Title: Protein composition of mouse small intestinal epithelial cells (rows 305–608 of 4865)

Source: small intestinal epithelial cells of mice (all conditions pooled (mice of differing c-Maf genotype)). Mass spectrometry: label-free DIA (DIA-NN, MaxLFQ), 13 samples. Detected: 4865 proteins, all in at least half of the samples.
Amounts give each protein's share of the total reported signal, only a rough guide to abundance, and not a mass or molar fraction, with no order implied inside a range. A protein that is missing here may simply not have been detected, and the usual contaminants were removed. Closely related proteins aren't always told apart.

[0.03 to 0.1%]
* Abcd3 [P55096]
* Acaa1a [Q921H8]
* Acadl [P51174]
* Acadm [P45952]
* Acads [Q07417]
* Acadvl [P50544]
* Acot1/Acot2 [O55137]
* Acot13 [Q9CQR4]
* Acox1 [Q9R0H0]
* Actr3 [Q99JY9]
* Ahcy [P50247]
* Ak3 [Q9WTP7]
* Akr1e2 [Q9DCT1]
* Alb [P07724]
* Aldh3a2 [P47740]
* Aldh9a1 [Q9JLJ2]
* Ap1b1/Ap2b1 [O35643]
* Apob [E9Q414]
* Apoo [Q9DCZ4]
* Arf3/Arf1 [P61205]
* Arf4/Arf5 [P61750]
* Arpc4 [P59999]
* Asah2 [Q9JHE3]
* Atp5f1d [Q9D3D9]
* B4galnt1 [Q09200]
* Bcap31 [Q61335]
* Cap1 [P40124]
* Carhsp1 [Q9CR86]
* Cct2 [P80314]
* Cd74 [P04441]
* Cdc42 [P60766]
* Cdh1 [P09803]
* Cdhr5 [Q8VHF2]
* Ceacam1 [P31809]
* Ces2c [Q91WG0]
* Chmp4b [Q9D8B3]
* Clca4a [Q6Q473]
* Clca4b [Q3UW98]
* Cldn3 [Q9Z0G9]
* Clic1 [Q9Z1Q5]
* Cmas [Q99KK2]
* Cmpk1 [Q9DBP5]
* Cnnm4 [Q69ZF7]
* Cotl1 [Q9CQI6]
* Cox5b [P19536]
* Cpsf6 [Q6NVF9]
* Cpt2 [P52825]
* Creld2 [Q9CYA0]
* Ctnnb1 [Q02248]
* Ctsd [P18242]
* Ctsz [Q9WUU7]
* Cyb5r3 [Q9DCN2]
* Dad1 [P61804]
* Ddx3x [Q62167]
* Dlat [Q8BMF4]
* Dpp4 [P28843]
* Echs1 [Q8BH95]
* Eci1 [P42125]
* Eef1b [O70251]
* Efhd2 [Q9D8Y0]
* Eif4a1 [P60843]
* Eif4a3 [Q91VC3]
* Eif5a [P63242]
* Eif6 [O55135]
* Eppk1 [Q8R0W0]
* Esd [Q9R0P3]
* Etfdh [Q921G7]
* Ewsr1 [Q61545]
* Ezr [P26040]
* Faah [O08914]
* Fasn [P19096]
* Fcgbp [E9Q0B5]
* Fkbp4 [P30416]
* Flnb [Q80X90]
* Fmo5 [P97872]
* Fuca1 [Q99LJ1]
* Gdi1/Gdi2 [P50396]
* Gls [D3Z7P3]
* Gmds [Q8K0C9]
* Gnai2 [P08752]
* Gnai3 [Q9DC51]
* Gng12 [Q9DAS9]
* Golm1 [Q91XA2]
* Got2 [P05202]
* Gpd1 [P13707]
* Gpi [P06745]
* Gzma [P11032]
* H1-0 [P10922]
* H2-K1 [P01901]
* H2-L [P01897]
* H2az1/H2az2 [P0C0S6]
* Hk2 [O08528]
* Hm13 [Q9D8V0]
* Hmgcs1 [Q8JZK9]
* Hnrnpa1 [P49312]
* Hnrnpd [Q60668]
* Hnrnpul2 [Q00PI9]
* Hsd17b10 [O08756]
* Hsd17b12 [O70503]
* Iars2 [Q8BIJ6]
* Idh1 [O88844]
* Idh3a [Q9D6R2]
* Immt [Q8CAQ8]
* Itm2b [O89051]
* Krt18 [P05784]
* Lad1 [P57016]
* Lamp2 [P17047]
* Lbr [Q3U9G9]
* Lct [F8VPT3]
* Letm1 [Q9Z2I0]
* Lima1 [Q9ERG0]
* Lman1 [Q9D0F3]
* Lman2 [Q9DBH5]
* Lmnb2 [P21619]
* Lpcat3 [Q91V01]
* Lta4h [P24527]
* Lyz2/Lyz1 [P08905]
* Magoh/Magohb [P61327]
* Mccc1 [Q99MR8]
* Mgst1 [Q91VS7]
* Misp [Q9D279]
* Mlec [Q6ZQI3]
* Mogs [Q80UM7]
* Mtch2 [Q791V5]
* Mtif3 [Q9CZD5]
* Mvp [Q9EQK5]
* Mydgf [Q9CPT4]
* Myo15b [I7HPW8]
* Myo1d [Q5SYD0]
* Naa15 [Q80UM3]
* Ncln [Q8VCM8]
* Ndufa12 [Q7TMF3]
* Ndufa13 [Q9ERS2]
* Ndufa6 [Q9CQZ5]
* Ndufa9 [Q9DC69]
* Ndufb10 [Q9DCS9]
* Ndufb4 [Q9CQC7]
* Ndufb9 [Q9CQJ8]
* Ndufc2 [Q9CQ54]
* Ndufs4 [Q9CXZ1]
* Ndufs5 [Q99LY9]
* Nherf1 [P70441]
* Nme2 [Q01768]
* Nnt [Q61941]
* Npc1l1 [Q6T3U4]
* Nucb1 [Q02819]
* Nup85 [Q8R480]
* Pa2g4 [P50580]
* Pabpc1 [P29341]
* Pafah1b1 [P63005]
* Pcbp1 [P60335]
* Pdha1 [P35486]
* Pdhb [Q9D051]
* Pepd [Q11136]
* Pgam1 [Q9DBJ1]
* Pgk1 [P09411]
* Pgrmc1 [O55022]
* Pklr [P53657]
* Plcb3 [P51432]
* Plec [Q9QXS1]
* Plp2 [Q9R1Q7]
* Pnp [P23492]
* Ppa1 [Q9D819]
* Ppp2cb/Ppp2ca [P62715]
* Prdx2 [Q61171]
* Prdx3 [P20108]
* Prdx5 [P99029]
* Preb [Q9WUQ2]
* Prpf8 [Q99PV0]
* Psma1 [Q9R1P4]
* Psma7 [Q9Z2U0]
* Psmb10 [O35955]
* Psmd14 [O35593]
* Psme1 [P97371]
* Rab2a [P53994]
* Rab5c [P35278]
* Rab6a [P35279]
* Rab7a [P51150]
* Rbm39 [Q8VH51]
* Rbmx [Q9WV02]
* Rcc1 [Q8VE37]
* Reg3b [P35230]
* Reg3g [O09049]
* Rhoc/Rhoa [Q62159]
* Rnpep [Q8VCT3]
* Rpl18a [P62717]
* Rpl21 [O09167]
* Rpl24 [Q8BP67]
* Rpl26 [P61255]
* Rpl28 [P41105]
* Rpl3 [P27659]
* Rpl30 [P62889]
* Rpl32 [P62911]
* Rpl34 [Q9D1R9]
* Rpl35a [O55142]
* Rpl36 [P47964]
* Rpl36a [P83882]
* Rpl4 [Q9D8E6]
* Rps10 [P63325]
* Rps11 [P62281]
* Rps12 [P63323]
* Rps16 [P14131]
* Rps17 [P63276]
* Rps19 [Q9CZX8]
* Rps20 [P60867]
* Rps28 [P62858]
* Rps6 [P62754]
* Rtn3 [Q9ES97]
* Sacm1l [Q9EP69]
* Sec11a [Q9R0P6]
* Sec11c [Q9D8V7]
* Serpinb6 [Q60854]
* Sfpq [Q8VIJ6]
* Sfxn1 [Q99JR1]
* Sgpl1 [Q8R0X7]
* Shmt2 [Q9CZN7]
* Slc25a10 [Q9QZD8]
* Slc25a11 [Q9CR62]
* Slc25a22 [Q9D6M3]
* Slc25a24 [Q8BMD8]
* Slc27a4 [Q91VE0]
* Smim24 [Q0VG18]
* Snd1 [Q78PY7]
* Snrpd3 [P62320]
* Son [Q9QX47]
* Sord [Q64442]
* Spcs2 [Q9CYN2]
* Spcs3 [Q6ZWQ7]
* Spr [Q64105]
* Sptbn1 [Q62261]
* Srsf2 [Q62093]
* Ssr4 [Q62186]
* Stt3a [P46978]
* Stt3b [Q3TDQ1]
* Sucla2 [Q9Z2I9]
* Suclg2 [Q9Z2I8]
* Sumf1 [Q8R0F3]
* Suox [Q8R086]
* Surf4 [Q64310]
* Synj2bp [Q9D6K5]
* Tfrc [Q62351]
* Tgm2 [P21981]
* Tm9sf3 [Q9ET30]
* Tmed10 [Q9D1D4]
* Tmed9 [Q99KF1]
* Top1 [Q04750]
* Tpm3 [P21107]
* Trap1 [Q9CQN1]
* Tuba4a [P68368]
* Txndc5 [Q91W90]
* Uggt1 [Q6P5E4]
* Ugt1a1 [Q63886]
* Ugt1a7 [Q6ZQM8]
* Ugt2a3 [Q8BWQ1]
* Vamp3 [P63024]
* Vapa [Q9WV55]
* Vdac3 [Q60931]
* Xpnpep1 [Q6P1B1]
* Xpnpep2 [B1AVD1]
* Ywhah [P68510]
* Ywhaq [P68254]
* Zfpl1 [Q9DB43]

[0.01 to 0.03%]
* Adam10 [O35598]
* Ap2b1 [Q9DBG3]
* Bclaf1 [Q8K019]
* Capzb [P47757]
* Cct4 [P80315]
* Cept1 [Q8BGS7]
* Chchd3 [Q9CRB9]
* Clint1 [Q99KN9]
* Copa [Q8CIE6]
* Cyb5a [P56395]
* Dctn2 [Q99KJ8]
* Erap1 [Q9EQH2]
* Flad1 [Q8R123]
* Gipc2 [Q9Z2H7]
* Gnb2 [P62880]
* H2-Q4 [Q8HWB2]
* Hnrnpm [Q9D0E1]
* Kars1 [Q99MN1]
* Msra [Q9D6Y7]
* Mtnd4 [P03911]
* Mtx1 [P47802]
* Ndufa10 [Q99LC3]
* Nomo1 [Q6GQT9]
* Nono [Q99K48]
* Park7 [Q99LX0]
* Pcna [P17918]
* Pmpcb [Q9CXT8]
* Ppid [Q9CR16]
* Psmb6 [Q60692]
* Rab1b [Q9D1G1]
* Rac1 [P63001]
* Rdh11 [Q9QYF1]
* Rpl29 [P47915]
* Rpl38 [Q9JJI8]
* Rpl9 [P51410]
* Sec61a1/Sec61a2 [P61620]
* Sigirr [Q9JLZ8]
* Sod2 [P09671]
* Tapbp [Q9R233]
* Tcp1 [P11983]
* Timm50 [Q9D880]
* Uba1 [Q02053]